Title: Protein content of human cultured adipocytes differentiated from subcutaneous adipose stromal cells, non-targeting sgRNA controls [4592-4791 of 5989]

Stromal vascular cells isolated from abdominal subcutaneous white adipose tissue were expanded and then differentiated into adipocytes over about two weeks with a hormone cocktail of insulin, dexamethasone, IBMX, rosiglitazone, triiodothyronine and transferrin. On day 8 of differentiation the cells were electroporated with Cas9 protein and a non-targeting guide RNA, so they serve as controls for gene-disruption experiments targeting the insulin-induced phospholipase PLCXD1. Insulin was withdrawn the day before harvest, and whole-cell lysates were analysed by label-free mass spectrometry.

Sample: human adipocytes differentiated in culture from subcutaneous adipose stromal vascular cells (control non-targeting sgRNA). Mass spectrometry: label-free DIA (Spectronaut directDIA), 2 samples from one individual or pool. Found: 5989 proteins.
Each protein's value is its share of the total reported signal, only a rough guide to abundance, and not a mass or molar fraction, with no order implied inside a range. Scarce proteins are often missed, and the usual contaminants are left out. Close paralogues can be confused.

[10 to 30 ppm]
AAK1 (Isoform of Q2M2I8, AP2-associated protein kinase 1); AAMP (Angio-associated migratory cell protein); ABCC9 (ATP-binding cassette sub-family C member 9); ABR (Active breakpoint cluster region-related protein); ABRAXAS2 (BRISC complex subunit Abraxas 2); ACADL (Long-chain specific acyl-CoA dehydrogenase, mitochondrial); ADAMTS5 (A disintegrin and metalloproteinase with thrombospondin motifs 5); ADCY6 (Adenylate cyclase type 6); AGRN (Agrin); AHDC1 (Transcription factor Gibbin).
AKT3 (RAC-gamma serine/threonine-protein kinase); ALG14 (UDP-N-acetylglucosamine transferase subunit ALG14); ALKBH7 (Alpha-ketoglutarate-dependent dioxygenase alkB homolog 7, mitochondrial); ANAPC5 (Anaphase-promoting complex subunit 5); ANKRD13A (Ankyrin repeat domain-containing protein 13A); ANKRD16 (Ankyrin repeat domain-containing protein 16); AP4B1 (AP-4 complex subunit beta-1); APOBEC3C (DNA dC->dU-editing enzyme APOBEC-3C); ARFGEF2 (Brefeldin A-inhibited guanine nucleotide-exchange protein 2); ARID1B (AT-rich interactive domain-containing protein 1B).
ATF1 (Cyclic AMP-dependent transcription factor ATF-1); ATG16L1 (Autophagy-related protein 16-1); ATXN2 (Isoform of Q99700, LsmAD domain-containing protein); AXL (Tyrosine-protein kinase receptor UFO); B3GAT3 (Galactosylgalactosylxylosylprotein 3-beta-glucuronosyltransferase 3); B4GALT7 (Beta-1,4-galactosyltransferase 7); BBS2 (BBSome complex member BBS2); BBS4 (BBSome complex member BBS4); BIN3 (Bridging integrator 3); BMS1 (Ribosome biogenesis protein BMS1 homolog).
BRD3 (Bromodomain-containing protein 3); BRD4 (Bromodomain-containing protein 4); CAMSAP2 (Calmodulin-regulated spectrin-associated protein 2); CCNT1 (Cyclin-T1); CDK6 (Cyclin-dependent kinase 6); CEBPA (CCAAT/enhancer-binding protein alpha); CEMIP2 (Cell surface hyaluronidase CEMIP2); CENPB (Major centromere autoantigen B); CERS2 (Ceramide synthase 2); CHMP6 (Charged multivesicular body protein 6).
CHST12 (Carbohydrate sulfotransferase 12); CLN5 (Bis(monoacylglycero)phosphate synthase CLN5); COX19 (Cytochrome c oxidase assembly protein COX19); CRTC1 (CREB-regulated transcription coactivator 1); CWC27 (Spliceosome-associated protein CWC27 homolog); DCAF5 (DDB1- and CUL4-associated factor 5); DCBLD2 (Discoidin, CUB and LCCL domain-containing protein 2); DDX28 (Probable ATP-dependent RNA helicase DDX28); DDX41 (Probable ATP-dependent RNA helicase DDX41); DENND10 (Isoform of Q8TCE6, UDENN domain-containing protein).
DIPK1A (Divergent protein kinase domain 1A); DNAJC25 (DnaJ homolog subfamily C member 25); DNAJC9 (DnaJ homolog subfamily C member 9); DSTYK (Dual serine/threonine and tyrosine protein kinase); ELOVL1 (Very long chain fatty acid elongase 1); EMC6 (ER membrane protein complex subunit 6); EMG1 (Ribosomal RNA small subunit methyltransferase NEP1); ENGASE (Cytosolic endo-beta-N-acetylglucosaminidase); EPB41 (Protein 4.1); ERCC4 (DNA repair endonuclease XPF).
EXOSC10 (Exosome complex component 10); EXOSC2 (Exosome complex component RRP4); EXTL3 (Exostosin-like 3); FADD (FAS-associated death domain protein); FAM110B (Protein FAM110B); FARS2 (Phenylalanine--tRNA ligase, mitochondrial); FIBP (Acidic fibroblast growth factor intracellular-binding protein); FLRT2 (Leucine-rich repeat transmembrane protein FLRT2); FRYL (Protein furry homolog-like); FZD4 (Frizzled-4).
GFAP (Glial fibrillary acidic protein); GGACT (Gamma-glutamylaminecyclotransferase); GMFB (Glia maturation factor beta); GOLPH3 (Golgi phosphoprotein 3); GPALPP1 (GPALPP motifs-containing protein 1); GRSF1 (G-rich sequence factor 1); GTF2E1 (General transcription factor IIE subunit 1); GULP1 (PTB domain-containing engulfment adapter protein 1); HCFC1 (Host cell factor 1); HDGF (Hepatoma-derived growth factor).
HERC2 (E3 ubiquitin-protein ligase HERC2); HGH1 (Protein HGH1 homolog); IGF2BP1 (Insulin-like growth factor 2 mRNA-binding protein 1); IGF2BP3 (Insulin-like growth factor 2 mRNA-binding protein 3); KCTD5 (BTB/POZ domain-containing protein KCTD5); KDM3B (Lysine-specific demethylase 3B); KDSR (Isoform of Q06136, 3-ketodihydrosphingosine reductase); KIFBP (KIF-binding protein); KLC1 (Kinesin light chain 1); KLHDC2 (Kelch domain-containing protein 2).
KLHL21 (Kelch-like protein 21); KPNA1 (Importin subunit alpha-5); LARP4 (La-related protein 4); LIG3 (DNA ligase 3); LIG4 (DNA ligase 4); LONP2 (Lon protease homolog 2, peroxisomal); LOXL3 (Lysyl oxidase homolog 3); LRRC20 (Leucine-rich repeat-containing protein 20); LRRFIP1 (Leucine-rich repeat flightless-interacting protein 1); MAP4K5 (Mitogen-activated protein kinase kinase kinase kinase 5).
MB21D2 (Nucleotidyltransferase MB21D2); MDN1 (Midasin); MED18 (Mediator of RNA polymerase II transcription subunit 18); METTL9 (Protein-L-histidine N-pros-methyltransferase); MFSD1 (Lysosomal dipeptide transporter MFSD1); Mgu (Uroporphyrinogen-III synthase); MICU3 (Calcium uptake protein 3, mitochondrial); MRPL17 (Large ribosomal subunit protein bL17m); MSI2 (RNA-binding protein Musashi homolog 2); MTM1 (Myotubularin).
MTMR14 (Phosphatidylinositol-3,5-bisphosphate 3-phosphatase MTMR14); MTMR6 (Phosphatidylinositol-3,5-bisphosphate 3-phosphatase MTMR6); MTX3 (Metaxin-3); MYEF2 (Myelin expression factor 2); N4BP1 (NEDD4-binding protein 1); NES (Nestin); NFKBIB (NF-kappa-B inhibitor beta); NKIRAS1 (NF-kappa-B inhibitor-interacting Ras-like protein 1); NRF1 (Nuclear respiratory factor 1); NSA2 (Ribosome biogenesis protein NSA2 homolog).
NUB1 (NEDD8 ultimate buster 1); NUDT15 (Nucleotide triphosphate diphosphatase NUDT15); OAS3 (2'-5'-oligoadenylate synthase 3); OASL (2'-5'-oligoadenylate synthase-like protein); OSBPL5 (Isoform of Q9H0X9, Oxysterol-binding protein); PARD3 (Partitioning defective 3 homolog); PARP14 (Protein mono-ADP-ribosyltransferase PARP14); PDE8A (High affinity cAMP-specific and IBMX-insensitive 3',5'-cyclic phosphodiesterase 8A); PEDS1 (Plasmanylethanolamine desaturase 1); PEG10 (Retrotransposon-derived protein PEG10).
PGGT1B (Geranylgeranyl transferase type-1 subunit beta); PLEKHF2 (Pleckstrin homology domain-containing family F member 2); PLXNB1 (Plexin-B1); POLG2 (DNA polymerase subunit gamma-2); POLR1B (DNA-directed RNA polymerase I subunit RPA2); POLR3A (DNA-directed RNA polymerase III subunit RPC1); POMP (Proteasome maturation protein); PPIL3 (Peptidyl-prolyl cis-trans isomerase-like 3); PRPF39 (Pre-mRNA-processing factor 39); PRTFDC1 (Phosphoribosyltransferase domain-containing protein 1).
PTPN14 (Tyrosine-protein phosphatase non-receptor type 14); PTPN2 (Tyrosine-protein phosphatase non-receptor type 2); PTPRF (Receptor-type tyrosine-protein phosphatase F); PUDP (Pseudouridine-5'-phosphatase); PXDC1 (PX domain-containing protein 1); RBIS (Ribosomal biogenesis factor); RGS19 (Regulator of G-protein signaling 19); RINT1 (RAD50-interacting protein 1); RNF113A (E3 ubiquitin-protein ligase RNF113A); RNLS (Renalase).
RUFY2 (RUN and FYVE domain-containing protein 2); SAMD9L (Sterile alpha motif domain-containing protein 9-like); SERINC3 (Serine incorporator 3); SIN3A (Paired amphipathic helix protein Sin3a); SLC12A2 (Solute carrier family 12 member 2); SLC25A29 (Mitochondrial basic amino acids transporter); SLC26A11 (Sodium-independent sulfate anion transporter); SLC35A3 (Isoform of Q9Y2D2, UDP-N-acetylglucosamine transporter); SLC52A2 (Solute carrier family 52, riboflavin transporter, member 2); SMAP (Small acidic protein).
SMARCD1 (SWI/SNF-related matrix-associated actin-dependent regulator of chromatin subfamily D member 1); SMG9 (Nonsense-mediated mRNA decay factor SMG9); SRBD1 (S1 RNA-binding domain-containing protein 1); STARD3 (StAR-related lipid transfer protein 3); STK24 (Serine/threonine-protein kinase 24); STS (Steryl-sulfatase); SYDE1 (Rho GTPase-activating protein SYDE1); TBC1D16 (TBC1 domain family member 16); TBC1D23 (TBC1 domain family member 23); TES (Testin).
TGOLN2 (Trans-Golgi network integral membrane protein 2); TIMM29 (Mitochondrial import inner membrane translocase subunit Tim29); TPM2 (Tropomyosin beta chain); TRABD (TraB domain-containing protein); TRAF2 (TNF receptor-associated factor 2); TRIM32 (E3 ubiquitin-protein ligase TRIM32); TRIP13 (Pachytene checkpoint protein 2 homolog); TRMT5 (tRNA (guanine(37)-N(1))-methyltransferase); TRRAP (Transformation/transcription domain-associated protein); TRUB1 (Pseudouridylate synthase TRUB1).
TTC7B (Tetratricopeptide repeat protein 7B); UBE2Q1 (Ubiquitin-conjugating enzyme E2 Q1); UBQLN2 (Ubiquilin-2); UBQLN4 (Ubiquilin-4); UBR2 (E3 ubiquitin-protein ligase UBR2); ULK1 (Serine/threonine-protein kinase ULK1); USP33 (Ubiquitin carboxyl-terminal hydrolase 33); VAV2 (Guanine nucleotide exchange factor VAV2); WAC (WW domain-containing adapter protein with coiled-coil); WARS2 (Tryptophan--tRNA ligase, mitochondrial).
WDR12 (Ribosome biogenesis protein WDR12); WDR24 (GATOR2 complex protein WDR24); WDR54 (WD repeat-containing protein 54); WDR70 (WD repeat-containing protein 70); WNT5B (Protein Wnt-5b); YTHDF3 (YTH domain-containing family protein 3); ZC2HC1A (Zinc finger C2HC domain-containing protein 1A); ZFR (Zinc finger RNA-binding protein); ZNF574 (Zinc finger protein 574); ZNFX1 (NFX1-type zinc finger-containing protein 1).